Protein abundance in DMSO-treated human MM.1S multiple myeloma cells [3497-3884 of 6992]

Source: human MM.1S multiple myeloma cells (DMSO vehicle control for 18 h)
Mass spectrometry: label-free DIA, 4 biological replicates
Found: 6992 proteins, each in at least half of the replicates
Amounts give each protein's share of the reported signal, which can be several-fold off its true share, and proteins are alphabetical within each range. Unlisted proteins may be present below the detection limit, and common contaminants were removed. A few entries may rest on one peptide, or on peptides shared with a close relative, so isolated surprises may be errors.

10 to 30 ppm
AAGAB Alpha- and gamma-adaptin-binding protein p34
AASS Alpha-aminoadipic semialdehyde synthase, mitochondrial
ACSL5 Long-chain-fatty-acid--CoA ligase 5
ACTR6 Actin-related protein 6
ADAM10 Disintegrin and metalloproteinase domain-containing protein 10
ADD2 Beta-adducin
AGAP2 Arf-GAP with GTPase, ANK repeat and PH domain-containing protein 2
AGTPBP1 Cytosolic carboxypeptidase 1
ALDH4A1 Delta-1-pyrroline-5-carboxylate dehydrogenase, mitochondrial
ALKBH7 Alpha-ketoglutarate-dependent dioxygenase alkB homolog 7, mitochondrial
ANAPC2 Anaphase-promoting complex subunit 2
ANLN Anillin
APBA3 Amyloid-beta A4 precursor protein-binding family A member 3
APOBEC3G DNA dC->dU-editing enzyme APOBEC-3G
ARHGAP10 Rho GTPase-activating protein 10
ARHGAP6 Rho GTPase-activating protein 6
ARID4A/ARID4B AT-rich interactive domain-containing protein 4A
ARID5A AT-rich interactive domain-containing protein 5A
ARIH2 E3 ubiquitin-protein ligase ARIH2
ARL2 ADP-ribosylation factor-like protein 2
ASRGL1 Isoaspartyl peptidase/L-asparaginase
ATAD3B/ATAD3C ATPase family AAA domain-containing protein 3B
ATG101 Autophagy-related protein 101
ATG4B Cysteine protease ATG4B
ATP2A2 Sarcoplasmic/endoplasmic reticulum calcium ATPase 2
ATP6V0A1 V-type proton ATPase 116 kDa subunit a 1
ATXN2 Ataxin-2
BAG4 BAG family molecular chaperone regulator 4
BECN1 Beclin-1
BLNK B-cell linker protein
BRAT1 Integrator complex assembly factor BRAT1
BTAF1 TATA-binding protein-associated factor 172
BTD Biotinidase
BUB1 Mitotic checkpoint serine/threonine-protein kinase BUB1
C15orf39 Uncharacterized protein C15orf39
C19orf47 Uncharacterized protein C19orf47
C3 Complement C3
CAMK2D Calcium/calmodulin-dependent protein kinase type II subunit delta
CAMK2G Calcium/calmodulin-dependent protein kinase type II subunit gamma
CCDC117 Coiled-coil domain-containing protein 117
CCDC134 Coiled-coil domain-containing protein 134
CCZ1/CCZ1B Vacuolar fusion protein CCZ1 homolog
CDC23 Cell division cycle protein 23 homolog
CDK11A Cyclin-dependent kinase 11A
CDK14 Cyclin-dependent kinase 14
CDK2AP1 Cyclin-dependent kinase 2-associated protein 1
CDK4 Cyclin-dependent kinase 4
CDK5RAP2 CDK5 regulatory subunit-associated protein 2
CENPP Centromere protein P
CEP131 Centrosomal protein of 131 kDa
CEP350 Centrosome-associated protein 350
CEP85 Centrosomal protein of 85 kDa
CHCHD5 Coiled-coil-helix-coiled-coil-helix domain-containing protein 5
CHD1 Chromodomain-helicase-DNA-binding protein 1
CHEK1 Serine/threonine-protein kinase Chk1
CHP1 Calcineurin B homologous protein 1
CKAP2 Cytoskeleton-associated protein 2
CKAP4 Cytoskeleton-associated protein 4
CLASP2 CLIP-associating protein 2
CLIP1 CAP-Gly domain-containing linker protein 1
CLN5 Bis(monoacylglycero)phosphate synthase CLN5
CLP1 Polyribonucleotide 5'-hydroxyl-kinase Clp1
CNOT6L CCR4-NOT transcription complex subunit 6-like
COMMD4 COMM domain-containing protein 4
COPRS Coordinator of PRMT5 and differentiation stimulator
COQ6 Ubiquinone biosynthesis monooxygenase COQ6, mitochondrial
COQ9 Ubiquinone biosynthesis protein COQ9, mitochondrial
CPEB4/CPEB2/CPEB3 Cytoplasmic polyadenylation element-binding protein 4
CPT1A Carnitine O-palmitoyltransferase 1, liver isoform
CRADD Death domain-containing protein CRADD
CTCF Transcriptional repressor CTCF
CTDSPL2 CTD small phosphatase-like protein 2
CTSL Procathepsin L
CTU1 Cytoplasmic tRNA 2-thiolation protein 1
DCTN6 Dynactin subunit 6
DDRGK1 DDRGK domain-containing protein 1
DDX49 Probable ATP-dependent RNA helicase DDX49
DDX52 Probable ATP-dependent RNA helicase DDX52
DENND1B DENN domain-containing protein 1B
DNAJC19 Mitochondrial import inner membrane translocase subunit TIM14
DOK2 Docking protein 2
DPH2 2-(3-amino-3-carboxypropyl)histidine synthase subunit 2
DSG2 Desmoglein-2
DYNC1I2 Cytoplasmic dynein 1 intermediate chain 2
DYRK1A Dual specificity tyrosine-phosphorylation-regulated kinase 1A
E2F4 Transcription factor E2F4
EEF1AKMT4/EEF1AKMT4-ECE2 EEF1A lysine methyltransferase 4
EFL1 Elongation factor-like GTPase 1
EHHADH Peroxisomal bifunctional enzyme
EIF4E3 Eukaryotic translation initiation factor 4E type 3
ERCC2 General transcription and DNA repair factor IIH helicase subunit XPD
ESPL1 Separin
ESYT2 Extended synaptotagmin-2
ETFA Electron transfer flavoprotein subunit alpha, mitochondrial
EXOC1 Exocyst complex component 1
EXOC6 Exocyst complex component 6
EYA3 Protein phosphatase EYA3
FAF2 FAS-associated factor 2
FASTKD2 FAST kinase domain-containing protein 2, mitochondrial
FASTKD5 FAST kinase domain-containing protein 5, mitochondrial
FBXO3 F-box only protein 3
FBXO7 F-box only protein 7
FERMT2/FERMT1 Fermitin family homolog 2
FIBP Acidic fibroblast growth factor intracellular-binding protein
FRMPD3 FERM and PDZ domain-containing protein 3
FRYL Protein furry homolog-like
GAB1 GRB2-associated-binding protein 1
GALT Galactose-1-phosphate uridylyltransferase
GANAB Neutral alpha-glucosidase AB
GCFC2 Intron Large complex component GCFC2
GFER FAD-linked sulfhydryl oxidase ALR
GINS2 DNA replication complex GINS protein PSF2
GLIPR2 Golgi-associated plant pathogenesis-related protein 1
GLS Glutaminase
GNAI3 Guanine nucleotide-binding protein G(i) subunit alpha-3
GNL3L Guanine nucleotide-binding protein-like 3-like protein
GOLGA4 Golgin subfamily A member 4
GPN1 GPN-loop GTPase 1
GSTM1/GSTM2/GSTM4 Glutathione S-transferase Mu 1
GTPBP10 GTP-binding protein 10
HABP2 Factor VII-activating protease
HCFC1 Host cell factor 1
HIGD1A HIG1 domain family member 1A, mitochondrial
HMMR Hyaluronan mediated motility receptor
HMOX2 Heme oxygenase 2
HPS6 BLOC-2 complex member HPS6
HPSE Heparanase
HUS1 Checkpoint protein HUS1
IAH1 Isoamyl acetate-hydrolyzing esterase 1 homolog
IBA57 Iron-sulfur cluster assembly factor IBA57, mitochondrial
IFIH1 Interferon-induced helicase C domain-containing protein 1
ILVBL 2-hydroxyacyl-CoA lyase 2
INPP5K Inositol polyphosphate 5-phosphatase K
INTS1 Integrator complex subunit 1
INTS10 Integrator complex subunit 10
INTS5 Integrator complex subunit 5
INTS9 Integrator complex subunit 9
IPO13 Importin-13
IRAK1 Interleukin-1 receptor-associated kinase 1
IRAK4 Interleukin-1 receptor-associated kinase 4
ITSN1 Intersectin-1
JAK1 Tyrosine-protein kinase JAK1
KANK1 KN motif and ankyrin repeat domain-containing protein 1
KATNB1 Katanin p80 WD40 repeat-containing subunit B1
KCMF1 E3 ubiquitin-protein ligase KCMF1
KDM3B Lysine-specific demethylase 3B
KDM4B Lysine-specific demethylase 4B
KIF14 Kinesin-like protein KIF14
KIF21A Kinesin-like protein KIF21A
KIF2C Kinesin-like protein KIF2C
KIF5A Kinesin heavy chain isoform 5A
KLHL6 Kelch-like protein 6
KMT2C Histone-lysine N-methyltransferase 2C
KRR1 KRR1 small subunit processome component homolog
L3MBTL2 Lethal(3)malignant brain tumor-like protein 2
LAPTM5 Lysosomal-associated transmembrane protein 5
LDB1 LIM domain-binding protein 1
LEF1 Lymphoid enhancer-binding factor 1
LIME1 Lck-interacting transmembrane adapter 1
LLGL1 Lethal(2) giant larvae protein homolog 1
LNPEP Leucyl-cystinyl aminopeptidase
LRPAP1 Alpha-2-macroglobulin receptor-associated protein
LUZP1 Leucine zipper protein 1
MACF1 Microtubule-actin cross-linking factor 1, isoforms 6/7
MAEA E3 ubiquitin-protein transferase MAEA
MAN2A1 Alpha-mannosidase 2
MAP2K6 Dual specificity mitogen-activated protein kinase kinase 6
MAPK8/MAPK9/MAPK10 Mitogen-activated protein kinase 8
MCRIP2 MAPK regulated corepressor interacting protein 2
MED14 Mediator of RNA polymerase II transcription subunit 14
MED19 Mediator of RNA polymerase II transcription subunit 19
MED21 Mediator of RNA polymerase II transcription subunit 21
MED24 Mediator of RNA polymerase II transcription subunit 24
MED4 Mediator of RNA polymerase II transcription subunit 4
MEN1 Menin
MFF Mitochondrial fission factor
MIB1 E3 ubiquitin-protein ligase MIB1
MIS12 Protein MIS12 homolog
MKLN1 Muskelin
MKRN1 E3 ubiquitin-protein ligase makorin-1
MLF2 Myeloid leukemia factor 2
MLKL Mixed lineage kinase domain-like protein
MLST8 Target of rapamycin complex subunit LST8
MOB2 MOB kinase activator 2
MORF4L2 Mortality factor 4-like protein 2
MRPL10 Large ribosomal subunit protein uL10m
MRPL20 Large ribosomal subunit protein bL20m
MRPL34 Large ribosomal subunit protein bL34m
MRPL48 Large ribosomal subunit protein mL48
MRPL55 Large ribosomal subunit protein mL55
MRPL57 Large ribosomal subunit protein mL63
MRPS17 Small ribosomal subunit protein uS17m
MRPS33 Small ribosomal subunit protein mS33
MTA1 Metastasis-associated protein MTA1
MTMR14 Phosphatidylinositol-3,5-bisphosphate 3-phosphatase MTMR14
MTX1 Metaxin-1
MX1 Interferon-induced GTP-binding protein Mx1
MYL1 Myosin light chain 1/3, skeletal muscle isoform
NABP2 SOSS complex subunit B1
NADSYN1 Glutamine-dependent NAD(+) synthetase
NAGA Alpha-N-acetylgalactosaminidase
NAV2 Neuron navigator 2
NCAPG2 Condensin-2 complex subunit G2
NCDN Neurochondrin
NCOA2 Nuclear receptor coactivator 2
NCOA3 Nuclear receptor coactivator 3
NDE1 Nuclear distribution protein nudE homolog 1
NDUFAF7 Protein arginine methyltransferase NDUFAF7, mitochondrial
NDUFS5 NADH dehydrogenase [ubiquinone] iron-sulfur protein 5
NEPRO Nucleolus and neural progenitor protein
NFKBIA NF-kappa-B inhibitor alpha
NFX1 Transcriptional repressor NF-X1
NMNAT1 Nicotinamide/nicotinic acid mononucleotide adenylyltransferase 1
NOPCHAP1 NOP protein chaperone 1
NOTCH2NLB/NOTCH2NLC/NOTCH2NLA Notch homolog 2 N-terminal-like protein B
NQO2 Ribosyldihydronicotinamide dehydrogenase [quinone]
NRAS/HRAS GTPase NRas
NRBF2 Nuclear receptor-binding factor 2
NRBP1 Nuclear receptor-binding protein
NT5C 5'(3')-deoxyribonucleotidase, cytosolic type
NT5DC3 5'-nucleotidase domain-containing protein 3
NTHL1 Endonuclease III-like protein 1
NUSAP1 Nucleolar and spindle-associated protein 1
NXT2/NXT1 NTF2-related export protein 2
ORC4 Origin recognition complex subunit 4
OSBPL3 Oxysterol-binding protein-related protein 3
OTUD4 OTU domain-containing protein 4
PARD3 Partitioning defective 3 homolog
PARP4 Protein mono-ADP-ribosyltransferase PARP4
PARVB/PARVA Beta-parvin
PAXIP1 PAX-interacting protein 1
PCCA Propionyl-CoA carboxylase alpha chain, mitochondrial
PDPK1 3-phosphoinositide-dependent protein kinase 1
PELO Protein pelota homolog
PHF3 PHD finger protein 3
PHF8 Histone lysine demethylase PHF8
PINX1 PIN2/TERF1-interacting telomerase inhibitor 1
PIP4K2B Phosphatidylinositol 5-phosphate 4-kinase type-2 beta
PNISR Arginine/serine-rich protein PNISR
POGLUT1 Protein O-glucosyltransferase 1
POLR3D DNA-directed RNA polymerase III subunit RPC4
POP4 Ribonuclease P protein subunit p29
PPP2R5A Serine/threonine-protein phosphatase 2A 56 kDa regulatory subunit alpha isoform
PRIM1 DNA primase small subunit
PRKAR2B cAMP-dependent protein kinase type II-beta regulatory subunit
PRKRIP1 PRKR-interacting protein 1
PRPF39 Pre-mRNA-processing factor 39
PSAP Prosaposin
PTEN Phosphatidylinositol 3,4,5-trisphosphate 3-phosphatase and dual-specificity protein phosphatase PTEN
PTP4A2/PTP4A1 Protein tyrosine phosphatase type IVA 2
PTPMT1 Phosphatidylglycerophosphatase and protein-tyrosine phosphatase 1
PTTG1 Securin
PUS7L Pseudouridylate synthase PUS7L
PYURF Protein preY, mitochondrial
QTRT2 Queuine tRNA-ribosyltransferase accessory subunit 2
RAB30 Ras-related protein Rab-30
RAB3IP Rab-3A-interacting protein
RAB4A Ras-related protein Rab-4A
RAB8A/RAB8B Ras-related protein Rab-8A
RAB8B Ras-related protein Rab-8B
RABGAP1 Rab GTPase-activating protein 1
RASA3 Ras GTPase-activating protein 3
RAVER2 Ribonucleoprotein PTB-binding 2
RB1 Retinoblastoma-associated protein
RBM12B RNA-binding protein 12B
RBM34 RNA-binding protein 34
RBM45 RNA-binding protein 45
RBM6 RNA-binding protein 6
RBM7 RNA-binding protein 7
RCOR1 REST corepressor 1
RCOR3 REST corepressor 3
RDH13 Retinol dehydrogenase 13
RDH14 Retinol dehydrogenase 14
RELB Transcription factor RelB
REPIN1 DNA-binding protein REPIN1
RETREG3 Reticulophagy regulator 3
RFK Riboflavin kinase
RFX5 DNA-binding protein RFX5
RIC1 Guanine nucleotide exchange factor subunit RIC1
RIMOC1 RAB7A-interacting MON1-CCZ1 complex subunit 1
RIOK1 Serine/threonine-protein kinase RIO1
RMND5A E3 ubiquitin-protein transferase RMND5A
RNF14 E3 ubiquitin-protein ligase RNF14
RPAP1 RNA polymerase II-associated protein 1
RPF1 Ribosome production factor 1
RPF2 Ribosome production factor 2 homolog
RPN2 Dolichyl-diphosphooligosaccharide--protein glycosyltransferase subunit 2
RPP14 Ribonuclease P protein subunit p14
RPP25 Ribonuclease P protein subunit p25
SACS Sacsin
SAMD1 Sterile alpha motif domain-containing protein 1
SAMD9 Sterile alpha motif domain-containing protein 9
SAMD9L Sterile alpha motif domain-containing protein 9-like
SCML2 Sex comb on midleg-like protein 2
SCRN3 Secernin-3
SDAD1 Protein SDA1 homolog
SDE2 Splicing regulator SDE2
SERF2 Small EDRK-rich factor 2
SERPINB1 Leukocyte elastase inhibitor
SH2B2 SH2B adapter protein 2
SH3BGRL2 SH3 domain-binding glutamic acid-rich-like protein 2
SHOC2 Leucine-rich repeat protein SHOC-2
SIRT6 NAD-dependent protein deacylase sirtuin-6
SLC12A6 Solute carrier family 12 member 6
SLC25A11 Mitochondrial 2-oxoglutarate/malate carrier protein
SLFN11 Schlafen family member 11
SLFN5 Schlafen family member 5
SMAD9/SMAD1 Mothers against decapentaplegic homolog 9
SMARCAD1 SWI/SNF-related matrix-associated actin-dependent regulator of chromatin subfamily A containing DEAD/H box 1
SMC6 Structural maintenance of chromosomes protein 6
SMG8 Nonsense-mediated mRNA decay factor SMG8
SNAP23 Synaptosomal-associated protein 23
SNIP1 Smad nuclear-interacting protein 1
SNX15 Sorting nexin-15
SON Protein SON
SPAG5 Sperm-associated antigen 5
SPC25 Kinetochore protein Spc25
SPTAN1 Spectrin alpha chain, non-erythrocytic 1
STARD7 StAR-related lipid transfer protein 7, mitochondrial
STK33 Serine/threonine-protein kinase 33
STX16 Syntaxin-16
SUZ12 Polycomb protein SUZ12
TAB1 TGF-beta-activated kinase 1 and MAP3K7-binding protein 1
TAF6 Transcription initiation factor TFIID subunit 6
TBC1D10A TBC1 domain family member 10A
TBC1D13 TBC1 domain family member 13
TBC1D5 TBC1 domain family member 5
TBC1D9B TBC1 domain family member 9B
TCEAL3 Transcription elongation factor A protein-like 3
TCF25 Ribosome quality control complex subunit TCF25
TEAD1/TEAD3 Transcriptional enhancer factor TEF-1
TEX10 Testis-expressed protein 10
TFAP4 Transcription factor AP-4
THEM4 Acyl-coenzyme A thioesterase THEM4
TIMM10B Mitochondrial import inner membrane translocase subunit Tim10 B
TMEM109 Voltage-gated monoatomic cation channel TMEM109
TNRC6B Trinucleotide repeat-containing gene 6B protein
TOR1A Torsin-1A
TOX2 TOX high mobility group box family member 2
TP53BP2 Apoptosis-stimulating of p53 protein 2
TPRKB EKC/KEOPS complex subunit TPRKB
TRAPPC11 Trafficking protein particle complex subunit 11
TRIP12 E3 ubiquitin-protein ligase TRIP12
TRUB2 Pseudouridylate synthase TRUB2, mitochondrial
TSC2 Tuberin
TTC9C Tetratricopeptide repeat protein 9C
TTI1 TELO2-interacting protein 1 homolog
TUBAL3 Tubulin alpha chain-like 3
TUBGCP4 Gamma-tubulin complex component 4
TXNRD2 Thioredoxin reductase 2, mitochondrial
UAP1L1 UDP-N-acetylhexosamine pyrophosphorylase-like protein 1
UBAC1 Ubiquitin-associated domain-containing protein 1
UBAP1 Ubiquitin-associated protein 1
UBE2J1 Ubiquitin-conjugating enzyme E2 J1
UBXN4 UBX domain-containing protein 4
UNK RING finger protein unkempt homolog
URI1 Unconventional prefoldin RPB5 interactor 1
USP13 Ubiquitin carboxyl-terminal hydrolase 13
USP28 Ubiquitin carboxyl-terminal hydrolase 28
UTRN Utrophin
VAMP7 Vesicle-associated membrane protein 7
VCP Transitional endoplasmic reticulum ATPase
VDAC2 Non-selective voltage-gated ion channel VDAC2
VDAC3 Non-selective voltage-gated ion channel VDAC3
VIPAS39 Spermatogenesis-defective protein 39 homolog
VIRMA Protein virilizer homolog
VMAC Vimentin-type intermediate filament-associated coiled-coil protein
VPS26C Vacuolar protein sorting-associated protein 26C
VPS50 Syndetin
WARS2 Tryptophan--tRNA ligase, mitochondrial
WBP4 WW domain-binding protein 4
WDFY1 WD repeat and FYVE domain-containing protein 1
WDR37 WD repeat-containing protein 37
WDR48 WD repeat-containing protein 48
WDR6 tRNA (34-2'-O)-methyltransferase regulator WDR6
WDR7 WD repeat-containing protein 7
WDR76 WD repeat-containing protein 76
WDR81 WD repeat-containing protein 81
YEATS4 YEATS domain-containing protein 4
YIF1B Protein YIF1B
YIPF5 Protein YIPF5
ZC3H7B Zinc finger CCCH domain-containing protein 7B
ZFAND1 AN1-type zinc finger protein 1
ZMYND8 Protein kinase C-binding protein 1
ZNF143 Zinc finger protein 143
ZNF217 Zinc finger protein 217
ZNF598 E3 ubiquitin-protein ligase ZNF598
ZNF687 Zinc finger protein 687